**Streptococcus pneumoniae pbp2a – Penicillin-binding protein 2a**

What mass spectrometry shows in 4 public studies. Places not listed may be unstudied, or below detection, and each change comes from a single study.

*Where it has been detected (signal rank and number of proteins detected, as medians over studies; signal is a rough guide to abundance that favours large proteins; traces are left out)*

* cultured cells	no. 600 of 1200 (2 studies, 500 to 710)

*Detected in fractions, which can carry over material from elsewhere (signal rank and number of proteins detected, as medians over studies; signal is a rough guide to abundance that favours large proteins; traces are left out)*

* cultured cells, extracellular vesicles	no. 69 of 660 (1 study)

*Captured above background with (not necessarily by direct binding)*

* anti-FLAG pull-downs from formaldehyde-crosslinked Streptococcus pneumoniae D39 cells grown in BHI medium | GpsB-FLAG pull-down vs untagged wild-type mock pull-down | 250x (n=3)